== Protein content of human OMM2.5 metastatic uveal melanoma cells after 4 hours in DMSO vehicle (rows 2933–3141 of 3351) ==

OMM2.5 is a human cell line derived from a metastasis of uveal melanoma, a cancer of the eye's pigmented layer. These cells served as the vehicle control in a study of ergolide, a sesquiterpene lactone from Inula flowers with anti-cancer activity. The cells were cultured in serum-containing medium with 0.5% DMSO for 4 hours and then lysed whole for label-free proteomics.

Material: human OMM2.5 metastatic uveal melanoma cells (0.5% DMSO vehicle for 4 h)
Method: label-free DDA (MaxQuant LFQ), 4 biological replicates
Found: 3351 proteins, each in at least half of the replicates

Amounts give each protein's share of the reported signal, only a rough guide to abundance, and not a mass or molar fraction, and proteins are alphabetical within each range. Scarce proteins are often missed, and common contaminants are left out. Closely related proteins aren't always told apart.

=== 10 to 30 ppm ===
Arf-GAP domain and FG repeat-containing protein 1 (AGFG1)
Ankyrin-2 (ANK2)
Ankyrin repeat domain-containing protein 17 (ANKRD17)
Ankyrin repeat and SAM domain-containing protein 1A (ANKS1A)
Anoctamin-10 (ANO10)
Apoptotic protease-activating factor 1 (APAF1)
DCC-interacting protein 13-beta (APPL2)
RNA helicase aquarius (AQR)
Rho GTPase-activating protein 45 (ARHGAP45)
Rho GTPase-activating protein 5 (ARHGAP5)
Plasma membrane calcium-transporting ATPase 4 (ATP2B4)
Late secretory pathway protein AVL9 homolog (AVL9)
Bromodomain adjacent to zinc finger domain protein 1A (BAZ1A)
UPF0461 protein C5orf24 (C5orf24)
Coiled-coil and C2 domain-containing protein 1A (CC2D1A)
Coiled-coil domain-containing protein 25 (CCDC25)
Serine/threonine-protein kinase MRCK beta (CDC42BPB)
Threonylcarbamoyladenosine tRNA methylthiotransferase (CDKAL1)
Cell adhesion molecule CEACAM1 (CEACAM1)
Major centromere autoantigen B (CENPB)
Cingulin (CGN)
Cytoskeleton-associated protein 2 (CKAP2)
Putative lipid scramblase CLPTM1 (CLPTM1)
CCR4-NOT transcription complex subunit 2 (CNOT2)
CCR4-NOT transcription complex subunit 9 (CNOT9)
Conserved oligomeric Golgi complex subunit 3 (COG3)
COP9 signalosome complex subunit 7b (COPS7B)
Carnitine O-palmitoyltransferase 1, liver isoform (CPT1A)
Cytoplasmic FMR1-interacting protein 2 (CYFIP2)
dCTP pyrophosphatase 1 (DCTPP1)
DCN1-like protein 5 (DCUN1D5/DCUN1D4)
Putative hydrolase DDAH2 (DDAH2)
Dehydrogenase/reductase SDR family member 4 (DHRS4/DHRS4L1)
ATP-dependent RNA helicase DHX33 (DHX33)
Dual specificity protein phosphatase 23 (DUSP23)
Translation initiation factor eIF2B subunit delta (EIF2B4)
Elongator complex protein 3 (ELP3)
Endoplasmic reticulum membrane protein complex subunit 7 (EMC7)
Ectonucleotide pyrophosphatase/phosphodiesterase family member 1 (ENPP1)
Histone acetyltransferase p300 (EP300/CREBBP)
Ephrin type-A receptor 2 (EPHA2)
Epidermal growth factor receptor kinase substrate 8-like protein 2 (EPS8L2)
General transcription and DNA repair factor IIH helicase/translocase subunit XPB (ERCC3)
Endoplasmic reticulum metallopeptidase 1 (ERMP1)
Nuclease EXOG, mitochondrial (EXOG)
Exosome complex component RRP43 (EXOSC8)
Protein FAM91A1 (FAM91A1)
Fasciculation and elongation protein zeta-2 (FEZ2)
FLYWCH family member 2 (FLYWCH2)
Formin-binding protein 4 (FNBP4)
Protein furry homolog-like (FRYL)
Follistatin-related protein 1 (FSTL1)
Polypeptide N-acetylgalactosaminyltransferase 2 (GALNT2)
Guanidinoacetate N-methyltransferase (GAMT)
Gigaxonin (GAN)
Gem-associated protein 2 (GEMIN2)
Guanine nucleotide-binding protein subunit alpha-11 (GNA11)
Golgin subfamily A member 7 (GOLGA7)
G patch domain-containing protein 4 (GPATCH4)
Glutathione S-transferase Mu 4 (GSTM4)
HAUS augmin-like complex subunit 6 (HAUS6)
Histone deacetylase 1 (HDAC1)
HEAT repeat-containing protein 5A (HEATR5A)
Lymphoid-specific helicase (HELLS)
Probable helicase with zinc finger domain (HELZ)
(3R)-3-hydroxyacyl-CoA dehydrogenase (HSD17B8)
Heat shock 70 kDa protein 12A (HSPA12A)
Immunity-related GTPase family Q protein (IRGQ)
Intersectin-2 (ITSN2)
Protein jagunal homolog 1 (JAGN1)
Kinesin-like protein KIF11 (KIF11)
Kinesin-like protein KIF20A (KIF20A)
Importin subunit alpha-7 (KPNA6/KPNA5)
Lysocardiolipin acyltransferase 1 (LCLAT1)
DISP complex protein LRCH3 (LRCH3)
Tyrosine-protein kinase Lyn (LYN)
LysM and putative peptidoglycan-binding domain-containing protein 2 (LYSMD2)
Lysosomal-trafficking regulator (LYST)
Melanoma-associated antigen 3 (MAGEA3/MAGEA12/MAGEA6/…)
Mitochondrial assembly of ribosomal large subunit protein 1 (MALSU1)
Microtubule-associated protein 1S (MAP1S)
Dual specificity mitogen-activated protein kinase kinase 3 (MAP2K3)
MAP7 domain-containing protein 1 (MAP7D1)
Myelin basic protein (MBP)
Midasin (MDN1)
Mitofusin-1 (MFN1)
Melanoma inhibitory activity protein 2 (MIA2/CTAGE1)
[F-actin]-monooxygenase MICAL3 (MICAL3)
MICAL-like protein 1 (MICALL1)
Protein MIS12 homolog (MIS12)
E3 ubiquitin-protein ligase makorin-2 (MKRN2)
Large ribosomal subunit protein uL1m (MRPL1)
Transcription termination factor 3, mitochondrial (MTERF3)
5-formyltetrahydrofolate cyclo-ligase (MTHFS)
Serine/threonine-protein kinase mTOR (MTOR)
Poly(A) RNA polymerase, mitochondrial (MTPAP)
Multivesicular body subunit 12A (MVB12A)
Mevalonate kinase (MVK)
Alpha-N-acetylglucosaminidase (NAGLU)
Nuclear cap-binding protein subunit 3 (NCBP3)
NF-kappa-B-activating protein (NKAP/NKAPL)
Nuclear receptor 2C2-associated protein (NR2C2AP)
Nuclear receptor subfamily 4immunitygroup A member 1 (NR4A1)
Histone-lysine N-methyltransferase NSD3 (NSD3)
Cytosolic 5'-nucleotidase 3A (NT5C3A)
Acyl-coenzyme A diphosphatase NUDT19 (NUDT19)
Opioid growth factor receptor (OGFR)
Oxysterol-binding protein-related protein 11 (OSBPL11)
Palladin (PALLD)
PALM2-AKAP2 fusion protein (PALM2AKAP2)
Protein PALS1 (PALS1)
PAX3- and PAX7-binding protein 1 (PAXBP1)
Pre-B-cell leukemia transcription factor-interacting protein 1 (PBXIP1)
PHD finger protein 3 (PHF3)
GPI-anchor transamidase (PIGK)
Pleckstrin homology domain-containing family A member 2 (PLEKHA2)
Pleckstrin homology domain-containing family F member 1 (PLEKHF1)
DNA polymerase delta subunit 2 (POLD2)
DNA-directed RNA polymerase III subunit RPC6 (POLR3F)
DNA-directed RNA polymerase, mitochondrial (POLRMT)
Nuclear envelope pore membrane protein POM 121C (POM121C/POM121)
Peptidyl-prolyl cis-trans isomerase F, mitochondrial (PPIF)
Serine/threonine-protein phosphatase 2A regulatory subunit B'' subunit alpha (PPP2R3A)
Protein kinase C delta type (PRKCD)
Serine/threonine-protein kinase D3 (PRKD3)
Mitochondrial ribonuclease P catalytic subunit (PRORP)
Ribose-phosphate pyrophosphokinase 2 (PRPS2)
Proteasome assembly chaperone 2 (PSMG2)
Polypyrimidine tract-binding protein 2 (PTBP2)
Rab11 family-interacting protein 1 (RAB11FIP1)
Ras-related protein Rab-6B (RAB6B)
Ras-related protein Rab-8B (RAB8B)
E3 ubiquitin-protein ligase RAD18 (RAD18)
Ral GTPase-activating protein subunit alpha-1 (RALGAPA1)
RNA-binding protein 34 (RBM34)
RAB11-binding protein RELCH (RELCH)
DNA-binding protein RFX5 (RFX5)
RILP-like protein 1 (RILPL1)
E3 ubiquitin-protein ligase RNF113A (RNF113A)
Ribonuclease P protein subunit p30 (RPP30)
Small COPII coat GTPase SAR1B (SAR1B)
Serine--tRNA ligase, mitochondrial (SARS2)
Protein strawberry notch homolog 1 (SBNO1)
Protein SCAF11 (SCAF11)
Scinderin (SCIN)
Delta-sarcoglycan (SGCD)
SAGA-associated factor 29 (SGF29)
Leucine-rich repeat protein SHOC-2 (SHOC2)
Tyrosine-protein phosphatase non-receptor type substrate 1 (SIRPA/SIRPG/SIRPB1)
Proton-coupled zinc antiporter SLC30A9, mitochondrial (SLC30A9)
Sarcolemmal membrane-associated protein (SLMAP)
Stromal membrane-associated protein 1 (SMAP1)
SWI/SNF-related matrix-associated actin-dependent regulator of chromatin subfamily D member 2 (SMARCD2)
Sphingomyelin phosphodiesterase 4 (SMPD4)
Protein-lysine N-trimethyltransferase SMYD5 (SMYD5)
Son of sevenless homolog 1 (SOS1)
Sperm-associated antigen 5 (SPAG5)
Spermatogenesis-associated serine-rich protein 2 (SPATS2)
Kinetochore protein Spc25 (SPC25)
Cytospin-B (SPECC1)
Spatacsin (SPG11)
Maspardin (SPG21)
Protein spinster homolog 1 (SPNS1)
Serine palmitoyltransferase 1 (SPTLC1)
SLIT-ROBO Rho GTPase-activating protein 2 (SRGAP2/SRGAP2B/SRGAP2C)
Signal transducer and activator of transcription 5B (STAT5B/STAT5A)
Serine/threonine-protein kinase 4 (STK4)
Syntaxin-binding protein 2 (STXBP2)
Syntaxin-binding protein 3 (STXBP3)
ATP-dependent RNA helicase SUPV3L1, mitochondrial (SUPV3L1)
Synergin gamma (SYNRG)
Transcription initiation factor TFIID subunit 7 (TAF7)
Telomeric repeat-binding factor 2-interacting protein 1 (TERF2IP)
Tight junction protein 1 (TJP1)
Transmembrane 9 superfamily member 4 (TM9SF4)
Transmembrane protein 87B (TMEM87B)
Trimethyllysine dioxygenase, mitochondrial (TMLHE)
182 kDa tankyrase-1-binding protein (TNKS1BP1)
TOM1-like protein 2 (TOM1L2)
Torsin-1A-interacting protein 2 (TOR1AIP2)
Zinc finger protein RFP (TRIM27)
E3 ubiquitin-protein ligase TRIM33 (TRIM33)
E3 ubiquitin-protein ligase TRIP12 (TRIP12)
tRNA (adenine(58)-N(1))-methyltransferase, mitochondrial (TRMT61B)
Tumor suppressor candidate 2 (TUSC2)
Uveal autoantigen with coiled-coil domains and ankyrin repeats (UACA)
Ubiquitin-conjugating enzyme E2 G1 (UBE2G1)
Ubiquitin-conjugating enzyme E2 K (UBE2K)
Uridine-cytidine kinase 2 (UCK2)
Regulator of nonsense transcripts 2 (UPF2)
Ubiquitin-related modifier 1 (URM1)
Ubiquitin carboxyl-terminal hydrolase 16 (USP16)
Ubiquitin carboxyl-terminal hydrolase 4 (USP4)
Valine--tRNA ligase, mitochondrial (VARS2)
Neurosecretory protein VGF (VGF)
Vacuolar protein sorting-associated protein 53 homolog (VPS53)
WASH complex subunit 3 (WASHC3)
pre-mRNA 3' end processing protein WDR33 (WDR33)
WD repeat-containing protein 46 (WDR46)
WW domain-containing transcription regulator protein 1 (WWTR1)
Pre-mRNA-splicing factor SYF1 (XAB2)
E3 ubiquitin-protein ligase XIAP (XIAP)
DNA repair protein complementing XP-C cells (XPC)
3'-5' RNA helicase YTHDC2 (YTHDC2)
Zinc finger CCCH domain-containing protein 7B (ZC3H7B)
Zinc finger CCCH-type antiviral protein 1-like (ZC3HAV1L)
AN1-type zinc finger protein 5 (ZFAND5)
Zinc finger protein 318 (ZNF318)
Zinc finger ZZ-type and EF-hand domain-containing protein 1 (ZZEF1)